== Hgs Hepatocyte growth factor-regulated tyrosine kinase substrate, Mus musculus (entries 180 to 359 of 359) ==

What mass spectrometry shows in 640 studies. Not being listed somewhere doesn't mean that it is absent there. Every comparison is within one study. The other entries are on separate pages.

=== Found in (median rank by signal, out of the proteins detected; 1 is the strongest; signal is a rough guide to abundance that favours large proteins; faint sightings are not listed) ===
- macrophages: rank 2000 of 5500 (2 studies, 1900 to 2100)
- femur: rank 2100 of 6200 (1 study)
- motor cortex: rank 1200 of 2100 (1 study)
- brainstem: rank 1900 of 5000 (2 studies, 1700 to 2200)
- round spermatids: rank 2100 of 6100 (2 studies, 2100 to 2200)
- medial prefrontal cortex: rank 1300 of 2400 (1 study)
- peritoneal mast cells: rank 1900 of 4700 (1 study)
- liver: rank 2000 of 5200 (66 studies, middle half 1700 to 2400)
- peritoneal macrophages: rank 2300 of 6800 (1 study)
- lung adenocarcinoma cells: rank 2100 of 5500 (1 study)
- forearm bone: rank 2200 of 6400 (1 study)
- TtT/GF cells: rank 1200 of 2000 (1 study)
- RIL-175 cells: rank 1200 of 1900 (1 study)
- lung neutrophils: rank 1800 of 4000 (2 studies, 1500 to 2100)
- peritoneal exudate cells: rank 2000 of 4700 (1 study)
- Ba/F3 cells: rank 2100 of 5300 (2 studies, 1900 to 2300)
- hippocampal slice culture: rank 1200 of 1800 (1 study)
- spleen: rank 2400 of 6600 (11 studies, middle half 2200 to 2800)
- bone marrow: rank 2600 of 7600 (2 studies, 2300 to 2800)
- tail tendon: rank 1400 of 2300 (1 study)
- neuroblastoma tumor: rank 2700 of 8200 (2 studies, 1900 to 3500)
- pelvis: rank 2300 of 6100 (1 study)
- lung tumor-derived cells: rank 1300 of 2000 (1 study)
- gastruloids: rank 2100 of 5000 (1 study)
- cortical GFP-negative cells: rank 2000 of 4700 (1 study)
- bone marrow inflammatory monocytes: rank 2500 of 6700 (1 study)
- Pfa1 embryonic fibroblasts: rank 1300 of 1900 (1 study)
- RAW264.7 cells: rank 2200 of 5100 (4 studies, 1300 to 2500)
- gastrocnemius muscle: rank 2000 of 4100 (3 studies, 1300 to 2600)
- heart left ventricle: rank 2200 of 5000 (3 studies, 1900 to 2300)
- inhibitory forebrain neurons: rank 1900 of 3800 (1 study)
- quadriceps muscle: rank 2000 of 4200 (2 studies, 1800 to 2100)
- full-grown oocytes: rank 1900 of 3800 (2 studies, 1500 to 2300)
- muscle stem cells: rank 2400 of 5900 (2 studies, 2100 to 2700)
- CD4+ T cells: rank 2600 of 7100 (7 studies, 820 to 3800)
- skeletal muscle: rank 2000 of 4200 (6 studies, 1500 to 5300)
- small intestine: rank 2500 of 6000 (2 studies, 2000 to 2900)
- cancer-associated fibroblasts: rank 2400 of 5500 (1 study)
- testis: rank 2500 of 5900 (7 studies, 1000 to 3000)
- right atrium: rank 2400 of 5500 (2 studies, 1800 to 3000)
- leukemia stem cells: rank 2500 of 6100 (2 studies, 2400 to 2700)
- left atrium: rank 2400 of 5300 (2 studies, 1800 to 3000)
- Hepa 1-6 cells: rank 2600 of 6100 (2 studies)
- granulosa cells: rank 1900 of 3200 (1 study)
- brain endothelial cells: rank 2200 of 4300 (5 studies, 1500 to 2600)
- heart: rank 2300 of 4700 (20 studies, middle half 2000 to 2500)
- circle of Willis: rank 2100 of 4000 (1 study)
- BMA3.1A7 cells: rank 2500 of 5500 (1 study)
- retinal progenitor cells: rank 2300 of 4700 (1 study)
- activated CD4+ T cells: rank 2300 of 4600 (2 studies, 2000 to 2600)
- bone marrow-derived dendritic cells: rank 1900 of 3200 (1 study)
- alveolar macrophages: rank 2100 of 4000 (1 study)
- preCFU-E bone marrow progenitors: rank 2300 of 4400 (1 study)
- natural killer cells: rank 2400 of 4600 (1 study)
- mixed forebrain culture: rank 2000 of 3300 (1 study)
- cortical cultures (Mus musculus with Human alphaherpesvirus 1): rank 2200 of 4100 (1 study)
- embryonic stem cells: rank 2500 of 5000 (23 studies, middle half 1900 to 2800)
- preMegE bone marrow progenitors: rank 2300 of 4200 (1 study)
- spleen B cells: rank 2700 of 5900 (2 studies, 2700 to 2800)
- J774A.1 cells: rank 2700 of 5900 (1 study)
- hematopoietic progenitor cells: rank 2900 of 6600 (1 study)
- hippocampal CA pyramidal cell layer: rank 2200 of 3800 (1 study)
- cardiomyocytes: rank 2700 of 5800 (2 studies, 1700 to 3800)
- T cells: rank 2800 of 6100 (3 studies, 2300 to 3000)
- cytotoxic T cells: rank 2900 of 6600 (5 studies, 2400 to 3400)
- brown adipose tissue: rank 2600 of 5300 (6 studies, 1500 to 3000)
- adipose tissue: rank 2900 of 6500 (1 study)
- naive CD8+ T cells: rank 2500 of 4700 (2 studies, 2100 to 2800)
- dentate gyrus granule cell layer: rank 2200 of 3700 (1 study)
- bone marrow monocytes: rank 2300 of 4100 (1 study)
- bone marrow pro/pre-B cells: rank 2400 of 4200 (1 study)
- CD8+ T cells: rank 3000 of 6700 (11 studies, middle half 2400 to 3300)
- oocytes: rank 2300 of 3900 (3 studies, 730 to 2400)
- pluripotent stem cells: rank 3100 of 7000 (1 study)
- Th2 cells: rank 3200 of 7200 (2 studies, 2600 to 3700)
- splenic red pulp macrophages: rank 3000 of 6400 (1 study)
- induced regulatory T cells: rank 2300 of 3800 (1 study)
- prostate: rank 2100 of 3100 (2 studies, 2000 to 2200)
- back skin: rank 2300 of 3600 (1 study)
- Y1 cells: rank 2200 of 3400 (1 study)
- activated B cells: rank 3400 of 7800 (2 studies, 2900 to 3800)
- soleus muscle: rank 2700 of 5000 (3 studies, 1400 to 2800)
- spleen T cells: rank 2200 of 3300 (1 study)
- forepaw: rank 2300 of 3500 (1 study)
- activated splenocytes: rank 2900 of 5000 (1 study)
- marginal zone B cells: rank 3100 of 4900 (1 study)
- splenic marginal zone B cells: rank 3100 of 4900 (1 study)
- blood myeloid cells: rank 3500 of 6000 (1 study)
- γδT17 cells: rank 3800 of 6100 (1 study)
- hippocampal graft (Homo sapiens with Mus musculus): rank 5000 of 7600 (1 study)

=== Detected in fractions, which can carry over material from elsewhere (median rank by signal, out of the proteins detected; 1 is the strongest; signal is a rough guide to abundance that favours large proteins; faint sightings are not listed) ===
- dermal microvascular endothelial cells, extracellular vesicles: rank 270 of 3300 (1 study)
- kidney, nuclear extract: rank 900 of 7200 (1 study)
- liver, extracellular matrix: rank 560 of 2800 (1 study)
- Engelbreth-Holm-Swarm sarcoma, extracellular matrix: rank 460 of 1600 (1 study)
- hippocampus, synaptosomes: rank 800 of 5000 (3 studies, 470 to 1800)
- cerebral cortex, synaptoneurosomes: rank 1100 of 8600 (1 study)
- liver, post-nuclear supernatant: rank 760 of 3800 (1 study)
- mesothelial cells, cytosol: rank 820 of 4200 (1 study)
- lung, nuclear extract: rank 1100 of 7400 (1 study)
- primary myoblasts, cytoplasm: rank 790 of 3800 (1 study)
- cancer-associated fibroblasts, culture medium: rank 770 of 3400 (1 study)
- bone marrow-derived macrophages, phagosomes: rank 610 of 2100 (1 study)
- cortical neuron neurites, neurites: rank 900 of 4500 (1 study)
- cerebral cortex, cytosol: rank 1200 of 8200 (1 study)
- striatum, synaptosomes: rank 1200 of 7800 (1 study)
- cortical neuron soma, soma: rank 1000 of 5800 (1 study)
- brain, synaptoneurosomes: rank 900 of 4300 (1 study)
- cerebral cortex, synaptosomes: rank 1100 of 6400 (2 studies, 850 to 1400)
- hippocampus, cytosol: rank 1300 of 7800 (1 study)
- mesothelial cells, membranes: rank 1100 of 6000 (1 study)
- frontal cortex, synaptosomes: rank 820 of 3000 (1 study)
- liver, nuclear extract: rank 1200 of 6500 (1 study)
- embryonic fibroblasts, membranes: rank 1000 of 3700 (1 study)
- heart left ventricle, soluble fraction: rank 1300 of 5500 (1 study)
- small intestinal epithelial cells, cytosol: rank 1200 of 4900 (1 study)
- bone marrow neutrophils, neutrophil extracellular traps: rank 1200 of 4600 (1 study)
- inferior colliculus, synaptosome-enriched P2 fraction: rank 1300 of 4700 (1 study)
- MH-S cells, extracellular vesicles: rank 1200 of 4300 (1 study)
- bone marrow, cytoplasm: rank 1600 of 7300 (1 study)
- bone marrow neutrophils, neutrophil extracellular traps (Mus musculus with SFTS virus): rank 1200 of 4200 (1 study)
- liver, cytoplasm: rank 1900 of 6600 (1 study)
- C2C12 cells, cytoplasm: rank 2000 of 6900 (1 study)
- bone marrow, membranes: rank 2400 of 8900 (1 study)

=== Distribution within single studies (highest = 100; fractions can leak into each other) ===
- brain 100, kidney 54, liver 49
- blastocyst 100, morula 65, 8-cell embryo 50, 4-cell embryo 46, down to late 1-cell embryo 40
- brain 100, kidney 55, liver 48
- brain 100, kidney 59, stomach 51, lung 48, down to spleen 27
- dorsal spinal cord 100, dorsal root ganglion 89, sciatic nerve 86, paw skin 48
- fractions of neural stem cells: cytosol 100, whole 82, nucleus 31
- fractions of 4T1 cells: small extracellular vesicles 100, large extracellular vesicles 38, 2800 g pellet 32, blebbisomes 31, down to motile vesicles 13

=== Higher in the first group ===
- Ant2 knockout vs wild type [CD8 T cells from spleen of mice]: quantified only in Ant2 knockout (n=5)
- 120 h vs 0 h [mouse embryonic stem cell-derived gastruloids]: 1.6-fold (n=3)
- SEKI melanoma xenograft cachexia vs tumour-free controls, males [liver of BALB/c nude mice]: 1.3-fold (n=2)
- lean-mouse adipocyte EVs (SEC) vs vehicle [SILAC heavy-labelled mouse MIN6 insulinoma cells]: 1.5-fold (n=4)
- obese-mouse adipocyte EVs (ultracentrifugation) vs vehicle [SILAC heavy-labelled mouse MIN6 insulinoma cells]: 1.6-fold (n=4)
- 4F mini-oocytes (day 21) vs in vivo fully grown oocytes [oocyte-like cells (mini-oocytes) induced in culture from mouse embryonic stem cells vs fully grown oocytes collected from ovaries of mice]: 3.5-fold (n=3)
- 8F mini-oocytes (day 21) vs in vivo fully grown oocytes [oocyte-like cells (mini-oocytes) induced in culture from mouse embryonic stem cells vs fully grown oocytes collected from ovaries of mice]: 3.6-fold (n=3)
- valinomycin vs vehicle [mouse NIH-3T3 fibroblasts]: quantified only in Valinomycin (n=3)
- IFN-γ activation vs resting [phagosomes isolated from RAW264.7 mouse macrophages]: 2.5-fold (n=3)

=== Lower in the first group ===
- activated vs naive [primary B cells from mouse lymph nodes]: 5.6-fold (n=3)
- LPS and IL-4 (24 h) vs naive [CD19+ B cells sorted from lymph nodes of adult C57BL/6 mice]: 3.3-fold (n=3)
- Compound 27 Elovl1 inhibitor (5 days) vs vehicle [cytoplasmic fraction of bone marrow cells from INR leukemic mice co-cultured with bone marrow endothelial cells]: 1.6-fold (n=3)
- epiblast-like stem cells (72 h) vs 2iL ground state [mouse E14Tg2a embryonic stem cells]: 1.6-fold (n=3)
- 2iL to serum/LIF for 3 days vs 2iL [mouse E14Tg2a embryonic stem cells]: 1.6-fold (n=3)
- 2iL to serum/LIF for 7 days vs 2iL [mouse E14Tg2a embryonic stem cells]: 1.7-fold (n=3)
- Pam3CSK4 (100 ng/mL, 6 h) vs untreated [immortalized bone-marrow-derived macrophages from mice]: 1.9-fold (n=3)
- valinomycin with oleic acid vs valinomycin alone [mouse NIH-3T3 fibroblasts]: quantified only in Valinomycin (n=3)
- postnatal day 15 vs day 10 [oocytes isolated from mouse ovaries]: 2.2-fold (n=6)

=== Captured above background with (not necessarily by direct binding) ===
- FZD4-BioID pull-down vs GFP-BioID pull-down [streptavidin pull-downs of V5-FZD4-BioID from mouse bEnd.3 brain endothelial cells vs streptavidin pull-downs of GFP-BioID from mouse bEnd.3 brain endothelial cells]: 6.6-fold (n=2)
- GR ChIP vs IgG ChIP, low-fat diet [anti-GR chromatin pull-downs from liver of mice on a low-fat diet vs anti-IgG chromatin pull-downs from liver of mice on a low-fat diet]: quantified only in LF GR (n=3)
- GR ChIP vs IgG ChIP, high-fat diet [anti-GR chromatin pull-downs from liver of mice on a high-fat diet vs anti-IgG chromatin pull-downs from liver of mice on a high-fat diet]: quantified only in HF GR (n=3)
- BMAL1 pull-down vs IgG control, with benzonase [benzonase-treated chromatin immunoprecipitates from formaldehyde-crosslinked liver of C57BL/6N mice]: 2.3-fold (n=4)
- APEX2 labeling vs APEX2-negative control [streptavidin pull-downs from medial forebrain bundle of adult mice with APEX2 expressed in dopaminergic neurons]: quantified only in MFB APEX2 (n=4)
- TMEM192-3xHA anti-HA LysoIP vs untagged background, cells expressing human APOE4 [anti-HA lysosome immunoprecipitates from mouse Neuro-2a neuroblastoma cells]: 6.6-fold (n=3)
- CHD1 antibody pull-down vs IgG control pull-down [anti-CHD1 pull-downs of crosslinked chromatin from mouse prostate adenocarcinoma epithelial cells vs anti-IgG pull-downs of crosslinked chromatin from mouse prostate adenocarcinoma epithelial cells]: quantified only in CHD1 RIME (n=2)
- APEX2 labeling vs APEX2-negative control [streptavidin pull-downs from striatum of adult mice with APEX2 expressed in dopaminergic neurons]: quantified only in Str APEX2 (n=4)
- Anxa1-Cre APEX2 pull-down vs Cre-negative control, Lrrk2 G2019S vehicle [streptavidin pull-downs of APEX2-biotinylated proteins from the striatum of adult mice with Anxa1-Cre-targeted dopamine axons]: 11-fold (n=3)
- APEX2 labeling vs APEX2-negative control [streptavidin pull-downs from ventral midbrain of adult mice with APEX2 expressed in dopaminergic neurons]: 3.6-fold (n=4)

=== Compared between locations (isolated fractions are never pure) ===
- MoVes vs small EVs [extracellular vesicles from mouse 4T1 breast cancer cells]: 5.8-fold lower (n=3)
- MoVes vs large EVs [extracellular vesicles from mouse 4T1 breast cancer cells]: 2.8-fold lower (n=3)
- brain capillary fraction vs whole brain lysate [Mus musculus]: 1.9-fold lower (n=4)
- isolated brain endothelial cells vs full brain tissue [Mus musculus]: 2-fold lower (n=4)
- distal vs proximal colon epithelium [Mus musculus]: 1.5-fold lower (n=4)
- kidney vs brain [Mus musculus]: 1.9-fold lower (n=2)
- kidney vs liver, ZT4 [Mus musculus nuclear extract]: 1.6-fold higher (n=3)
- liver vs brain [Mus musculus]: 2-fold lower (n=2)
- liver vs brain [Mus musculus]: 2.1-fold lower (n=2)
- nucleus vs whole cell input [mouse neural stem cells]: 2.6-fold lower (n=4)
- nucleus vs cytosol [mouse neural stem cells]: 3.3-fold lower (n=4)

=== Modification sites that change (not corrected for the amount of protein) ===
- Y132 phosphorylation (Q99LI8): full-length Fgfr2 overexpression vs GFP [mouse NMuMG mammary epithelial cells stably expressing the indicated construct]: quantified only in Fgfr2-FL (n=4)
- Y132 phosphorylation (Q99LI8): Fgfr2 lacking exon 18 overexpression vs GFP [mouse NMuMG mammary epithelial cells stably expressing the indicated construct]: quantified only in Fgfr2-dE18 (n=4)
- Y132 phosphotyrosine (Q99LI8): Fgfr2 lacking exon 18 vs full-length Fgfr2 [mouse NMuMG mammary epithelial cells stably expressing the indicated construct]: 2.3-fold lower (n=3)
- Y216 phosphotyrosine (Q99LI8): Fgfr2 lacking exon 18 vs full-length Fgfr2 [mouse NMuMG mammary epithelial cells stably expressing the indicated construct]: 2.4-fold lower (n=3)
- Y237 phosphotyrosine (Q99LI8): Fgfr2 lacking exon 18 vs full-length Fgfr2 [mouse NMuMG mammary epithelial cells stably expressing the indicated construct]: 2.7-fold lower (n=3)
- Y286 phosphorylation (Q99LI8): full-length Fgfr2 overexpression vs GFP [mouse NMuMG mammary epithelial cells stably expressing the indicated construct]: quantified only in Fgfr2-FL (n=4)
- Y286 phosphotyrosine (Q99LI8): Fgfr2 lacking exon 18 vs full-length Fgfr2 [mouse NMuMG mammary epithelial cells stably expressing the indicated construct]: 2.3-fold lower (n=3)
- Y334 phosphorylation (Q99LI8): full-length Fgfr2 overexpression vs GFP [mouse NMuMG mammary epithelial cells stably expressing the indicated construct]: quantified only in Fgfr2-FL (n=4)
- Y44 phosphotyrosine (Q99LI8): Fgfr2 lacking exon 18 vs full-length Fgfr2 [mouse NMuMG mammary epithelial cells stably expressing the indicated construct]: 1.8-fold lower (n=3)
- Y522 phosphotyrosine (Q99LI8): Fgfr2 lacking exon 18 vs full-length Fgfr2 [mouse NMuMG mammary epithelial cells stably expressing the indicated construct]: 2.6-fold lower (n=3)